# Putative secreted protein (BT_1737) in Bacteroides thetaiotaomicron

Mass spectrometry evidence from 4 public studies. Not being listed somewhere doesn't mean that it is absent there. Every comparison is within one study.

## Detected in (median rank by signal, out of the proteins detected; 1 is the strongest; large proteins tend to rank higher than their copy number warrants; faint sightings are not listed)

- cultured cells  #860 of 2000 (3 studies, 800 to 1000)
- cultured cells (Bacteroides thetaiotaomicron with Agathobacter rectalis)  #1100 of 2000 (1 study)

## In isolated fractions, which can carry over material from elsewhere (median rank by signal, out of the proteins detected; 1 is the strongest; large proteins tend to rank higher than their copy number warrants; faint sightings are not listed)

- cultured cells, membranes  #160 of 3200 (1 study)

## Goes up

- ppGpp0 in rokA deletion vs rokA deletion alone [whole cells of Bacteroides thetaiotaomicron VPI-5482]: 1.6-fold (n=5)